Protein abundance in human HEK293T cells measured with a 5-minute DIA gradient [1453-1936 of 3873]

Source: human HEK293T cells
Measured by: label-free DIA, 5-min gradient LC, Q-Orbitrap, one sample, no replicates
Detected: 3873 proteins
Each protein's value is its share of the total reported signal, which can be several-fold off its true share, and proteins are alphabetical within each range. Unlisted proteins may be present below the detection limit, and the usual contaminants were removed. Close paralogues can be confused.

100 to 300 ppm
AASDHPPT [Q9NRN7]
ACSF3 [Q4G176]
ACTN1 [P12814]
ADD1 [P35611]
AKR1A1 [P14550]
AQR [O60306]
ARMC1 [Q9NVT9]
ARMCX3 [Q9UH62]
CDS2 [O95674]
CEP170 [Q5SW79]
CIP2A [Q8TCG1]
CLPP [Q16740]
CPSF1 [Q10570]
CTPS2 [Q9NRF8]
CYCS [P99999]
DPP9 [Q86TI2]
DSG2 [Q14126]
EIF1B [O60739]
EIF2AK2 [P19525]
ELMOD2 [Q8IZ81]
EXD2 [Q9NVH0]
GALM [Q96C23]
GBA1 [P04062]
GFM1 [Q96RP9]
GSK3A [P49840]
GSPT1 [P15170]
GTF2I [P78347]
GTF3C5 [Q9Y5Q8]
KNTC1 [P50748]
LSM2 [Q9Y333]
MAPK1 [P28482]
MFGE8 [Q08431]
MRRF [Q96E11]
NAE1 [Q13564]
NCDN [Q9UBB6]
NDUFAF7 [Q7L592]
NPLOC4 [Q8TAT6]
NQO2 [P16083]
OARD1 [Q9Y530]
OSGEP [Q9NPF4]
PHC2 [Q8IXK0]
PIGK [Q92643]
PNPT1 [Q8TCS8]
PPP4R3A [Q6IN85]
PRKAA2 [P54646]
PRPF38B [Q5VTL8]
RBBP5 [Q15291]
RDH11 [Q8TC12]
RECQL [P46063]
RFC1 [P35251]
RPS3A [P61247]
RSU1 [Q15404]
RTF1 [Q92541]
SEC11A [P67812]
SLC33A1 [O00400]
SMC4 [Q9NTJ3]
SUPV3L1 [Q8IYB8]
TNKS1BP1 [Q9C0C2]
TOR1AIP1 [Q5JTV8]
TRIP12 [Q14669]
UBR4 [Q5T4S7]
USP24 [Q9UPU5]
WRNIP1 [Q96S55]
XPNPEP1 [Q9NQW7]
XPNPEP3 [Q9NQH7]
YWHAG [P61981]
ZC3HAV1L [Q96H79]

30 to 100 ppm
AAAS [Q9NRG9]
AAMP [Q13685]
AARS2 [Q5JTZ9]
ABCD3 [P28288]
ABCF3 [Q9NUQ8]
ACBD3 [Q9H3P7]
ACSF2 [Q96CM8]
ACSL4 [O60488]
ACTR8 [Q9H981]
ADAR [P55265]
ADNP [Q9H2P0]
AGA [P20933]
AGFG1 [P52594]
AGO2 [Q9UKV8]
AK3 [Q9UIJ7]
ALCAM [Q13740]
ALDH1L2 [Q3SY69]
ALDH9A1 [P49189]
ANAPC1 [Q9H1A4]
ANKRD17 [O75179]
APPL1 [Q9UKG1]
ARFGAP1 [Q8N6T3]
ARFGEF1 [Q9Y6D6]
ARID3A [Q99856]
ARL1 [P40616]
ARL8B [Q9NVJ2]
ARPC1A [Q92747]
ASAH1 [Q13510]
ASPH [Q12797]
ATG7 [O95352]
ATL3 [Q6DD88]
ATP2B1 [P20020]
ATP2B4 [P23634]
ATP6V1D [Q9Y5K8]
ATRX [P46100]
BAG6 [P46379]
BAIAP2L1 [Q9UHR4]
BAZ1B [Q9UIG0]
BCAP31 [P51572]
BCCIP [Q9P287]
BCLAF1 [Q9NYF8]
BOP1 [Q14137]
BRD3 [Q15059]
BTAF1 [O14981]
BUD31 [P41223]
BYSL [Q13895]
C11orf98 [E9PRG8]
C8orf82 [Q6P1X6]
CBL [P22681]
CBR3 [O75828]
CCNH [P51946]
CDCA5 [Q96FF9]
CDK11B [P21127]
CDK2 [P24941]
CDK9 [P50750]
CDKAL1 [Q5VV42]
CEBPZ [Q03701]
CFAP20 [Q9Y6A4]
CHD2 [O14647]
CHERP [Q8IWX8]
CHID1 [Q9BWS9]
CIAPIN1 [Q6FI81]
CLPX [O76031]
COA7 [Q96BR5]
COASY [Q13057]
COG4 [Q9H9E3]
COMMD1 [Q8N668]
COMMD2 [Q86X83]
COPS2 [P61201]
COPS6 [Q7L5N1]
COPS7B [Q9H9Q2]
COQ5 [Q5HYK3]
CORO1B [Q9BR76]
CTDSPL2 [Q05D32]
CTNNA3 [Q9UI47]
CUL3 [Q13618]
CWF19L1 [Q69YN2]
CYB5R1 [Q9UHQ9]
CYFIP2 [Q96F07]
DAP3 [P51398]
DAXX [Q9UER7]
DBT [P11182]
DCAF13 [Q9NV06]
DCP1A [Q9NPI6]
DCTN6 [O00399]
DCUN1D1 [Q96GG9]
DDX21 [Q9NR30]
DDX47 [Q9H0S4]
DDX50 [Q9BQ39]
DDX54 [Q8TDD1]
DENND6A [Q8IWF6]
DHRS7B [Q6IAN0]
DHX29 [Q7Z478]
DHX36 [Q9H2U1]
DHX37 [Q8IY37]
DHX8 [Q14562]
DIABLO [Q9NR28]
DIAPH3 [Q9NSV4]
DICER1 [Q9UPY3]
DIMT1 [Q9UNQ2]
DLG1 [Q12959]
DNAJC2 [Q99543]
DPH5 [Q9H2P9]
DPYSL4 [O14531]
DPYSL5 [Q9BPU6]
DYNC1LI1 [Q9Y6G9]
DYNC1LI2 [O43237]
DYNLL1/DYNLL2 [P63167]
EED [O75530]
EEFSEC [P57772]
EHD1 [Q9H4M9]
EHD4 [Q9H223]
EIF2B5 [Q13144]
EIF2S3 [P41091]
EIF4B [P23588]
ELAC2 [Q9BQ52]
EMD [P50402]
EML4 [Q9HC35]
EPB41 [P11171]
EPHX2 [P34913]
ERP44 [Q9BS26]
ETHE1 [O95571]
EXOC7 [Q9UPT5]
EXOSC10 [Q01780]
EZH2 [Q15910]
FAM162A [Q96A26]
FAM50A [Q14320]
FANCD2 [Q9BXW9]
FBXO22 [Q8NEZ5]
FBXO7 [Q9Y3I1]
FN3KRP [Q9HA64]
FOXC1 [Q12948]
FRG1 [Q14331]
FXR1 [P51114]
G6PD [P11413]
GABPA [Q06546]
GALNT7 [Q86SF2]
GCLC [P48506]
GEMIN4 [P57678]
GEMIN6 [Q8WXD5]
GET3 [O43681]
GET4 [Q7L5D6]
GFUS [Q13630]
GGA1 [Q9UJY5]
GLG1 [Q92896]
GLO1 [Q04760]
GLYR1 [Q49A26]
GMDS [O60547]
GMNN [O75496]
GNAS [P63092]
GNE [Q9Y223]
GOLGA2 [Q08379]
GPALPP1 [Q8IXQ4]
GPHN [Q9NQX3]
GPKOW [Q92917]
GPS1 [Q13098]
GPX4 [P36969]
GSN [P06396]
GTF3C1 [Q12789]
GTPBP1 [O00178]
GTSE1 [Q9NYZ3]
H2AZ1/H2AZ2 [P0C0S5]
HARS1 [P12081]
HIP1R [O75146]
HLA-B [P01889]
HNRNPL [P14866]
HPF1 [Q9NWY4]
HTT [P42858]
IDH2 [P48735]
IDH3B [O43837]
IK [Q13123]
IMPA1 [P29218]
INPP4A [Q96PE3]
INPPL1 [O15357]
INTS10 [Q9NVR2]
INTS3 [Q68E01]
IPO4 [Q8TEX9]
IRGQ [Q8WZA9]
ITPA [Q9BY32]
KATNA1 [O75449]
KIF2C [Q99661]
KIFBP [Q96EK5]
KRR1 [Q13601]
L2HGDH [Q9H9P8]
LARP7 [Q4G0J3]
LARS2 [Q15031]
LCMT1 [Q9UIC8]
LCP1 [P13796]
LDHA [P00338]
LIMS1 [P48059]
LNPEP [Q9UIQ6]
LSM14A [Q8ND56]
LSS [P48449]
LTN1 [O94822]
MACROH2A1 [O75367]
MAN2B1 [O00754]
MAP1S [Q66K74]
MARCHF5 [Q9NX47]
MECP2 [P51608]
MEPCE [Q7L2J0]
MGST2 [Q99735]
MIA2 [Q96PC5]
MIF [P14174]
MMTAG2 [Q9BU76]
MOSPD2 [Q8NHP6]
MPP1 [Q00013]
MRPL21 [Q7Z2W9]
MRPL37 [Q9BZE1]
MRPL49 [Q13405]
MRPS25 [P82663]
MRPS26 [Q9BYN8]
MSH3 [P20585]
MTA3 [Q9BTC8]
MTAP [Q13126]
MYCBP [Q99417]
MYCBP2 [O75592]
MYO1C [O00159]
MYO6 [Q9UM54]
NAA35 [Q5VZE5]
NCAPG [Q9BPX3]
NCAPG2 [Q86XI2]
NCAPH [Q15003]
NCKAP1 [Q9Y2A7]
NEK7 [Q8TDX7]
NES [P48681]
NIPBL [Q6KC79]
NIT1 [Q86X76]
NKRF [O15226]
NLE1 [Q9NVX2]
NLN [Q9BYT8]
NOL6 [Q9H6R4]
NOP53 [Q9NZM5]
NPTN [Q9Y639]
NRDC [O43847]
NSFL1C [Q9UNZ2]
NT5DC2 [Q9H857]
NTMT1 [Q9BV86]
NUDCD1 [Q96RS6]
NUDT19 [A8MXV4]
NUDT9 [Q9BW91]
NUP43 [Q8NFH3]
NXF1 [Q9UBU9]
OGA [O60502]
OGFOD1 [Q8N543]
ORC5 [O43913]
OSBP [P22059]
OSBPL11 [Q9BXB4]
OXSR1 [O95747]
P3H1 [Q32P28]
PARVA [Q9NVD7]
PBRM1 [Q86U86]
PDCD2 [Q16342]
PDCD4 [Q53EL6]
PDHX [O00330]
PDLIM5 [Q96HC4]
PDP1 [Q9P0J1]
PDS5A [Q29RF7]
PDXDC1 [Q6P996]
PEA15 [Q15121]
PELO [Q9BRX2]
PES1 [O00541]
PEX19 [P40855]
PICALM [Q13492]
PIP4P1 [Q86T03]
PIR [O00625]
PITPNA [Q00169]
PITPNB [P48739]
PKN1 [Q16512]
PLA2G15 [Q8NCC3]
PLAA [Q9Y263]
PLBD2 [Q8NHP8]
PLEC [Q15149]
PLRG1 [O43660]
PLXNB2 [O15031]
PML [P29590]
PMPCA [Q10713]
PMPCB [O75439]
PNPO [Q9NVS9]
POGLUT3 [Q7Z4H8]
POLA1 [P09884]
POLA2 [Q14181]
POLD3 [Q15054]
POLR1A [O95602]
POLR1E [Q9GZS1]
POLR2G [P62487]
POLR2H [P52434]
POLR3A [O14802]
POP1 [Q99575]
PPID [Q08752]
PPIL3 [Q9H2H8]
PPP1R8 [Q12972]
PPP1R9B [Q96SB3]
PPP6R2 [O75170]
PPT1 [P50897]
PPWD1 [Q96BP3]
PRPF38A [Q8NAV1]
PRPF4 [O43172]
PRPF40A [O75400]
PRPF6 [O94906]
PRPS1 [P60891]
PRPSAP1 [Q14558]
PSMB5 [P28074]
PTGR2 [Q8N8N7]
PTPN1 [P18031]
PUF60 [Q9UHX1]
PUM1 [Q14671]
PUS7 [Q96PZ0]
QRICH1 [Q2TAL8]
QTRT2 [Q9H974]
RAB11FIP1 [Q6WKZ4]
RAB5B [P61020]
RABGGTA [Q92696]
RAI14 [Q9P0K7]
RBM12B [Q8IXT5]
RBM14 [Q96PK6]
RBM15 [Q96T37]
RBM33 [Q96EV2]
RBM5 [P52756]
RBSN [Q9H1K0]
RFC2 [P35250]
RFK [Q969G6]
RHOT2 [Q8IXI1]
RIF1 [Q5UIP0]
RPF1 [Q9H9Y2]
RPF2 [Q9H7B2]
RPLP2 [P05387]
RPS6KA3 [P51812]
RRM1 [P23921]
SAP30BP [Q9UHR5]
SART3 [Q15020]
SCAF11 [Q99590]
SCCPDH [Q8NBX0]
SCRIB [Q14160]
SELENBP1 [Q13228]
SEPTIN11 [Q9NVA2]
SEPTIN2 [Q15019]
SEPTIN9 [Q9UHD8]
SESN2 [P58004]
SH3GLB1 [Q9Y371]
SHMT1 [P34896]
SIN3A [Q96ST3]
SKIC2 [Q15477]
SKIC8 [Q9GZS3]
SLC25A22 [Q9H936]
SLC30A1 [Q9Y6M5]
SLMAP [Q14BN4]
SMARCE1 [Q969G3]
SMPD4 [Q9NXE4]
SNAPIN [O95295]
SNF8 [Q96H20]
SNX30 [Q5VWJ9]
SPDL1 [Q96EA4]
SRA1 [Q9HD15]
SRP19 [P09132]
SRR [Q9GZT4]
STIM1 [Q13586]
STK4 [Q13043]
SUGP2 [Q8IX01]
SUV39H2 [Q9H5I1]
SYAP1 [Q96A49]
TAF15 [Q92804]
TARS2 [Q9BW92]
TBC1D13 [Q9NVG8]
TBC1D4 [O60343]
TBCD [Q9BTW9]
TBL2 [Q9Y4P3]
TBRG4 [Q969Z0]
THG1L [Q9NWX6]
THOC2 [Q8NI27]
TIGAR [Q9NQ88]
TIMM21 [Q9BVV7]
TIMM9 [Q9Y5J7]
TIPRL [O75663]
TJP1 [Q07157]
TM9SF2 [Q99805]
TMEM38B [Q9NVV0]
TMEM70 [Q9BUB7]
TMOD3 [Q9NYL9]
TMT1A [Q9H8H3]
TOX4 [O94842]
TPP1 [O14773]
TPP2 [P29144]
TRAPPC3 [O43617]
TRIM33 [Q9UPN9]
TRMT112 [Q9UI30]
TRMT2A [Q8IZ69]
TRMT5 [Q32P41]
TRMT6 [Q9UJA5]
TSNAX [Q99598]
TTC1 [Q99614]
TUBG1/TUBG2 [P23258]
TXLNG [Q9NUQ3]
UBE2V2 [Q15819]
UBTF [P17480]
UCHL3 [P15374]
UCHL5 [Q9Y5K5]
UFL1 [O94874]
URB2 [Q14146]
USP39 [Q53GS9]
UTP14A [Q9BVJ6]
UTP25 [Q68CQ4]
VAMP7 [P51809]
VAPA [Q9P0L0]
VBP1 [P61758]
VIRMA [Q69YN4]
VPS26B [Q4G0F5]
VPS26C [O14972]
VPS36 [Q86VN1]
VPS45 [Q9NRW7]
VPS4A [Q9UN37]
WASL [O00401]
WDR12 [Q9GZL7]
WDR44 [Q5JSH3]
WDR75 [Q8IWA0]
ZBTB10 [Q96DT7]
ZNF346 [Q9UL40]
ZNF512 [Q96ME7]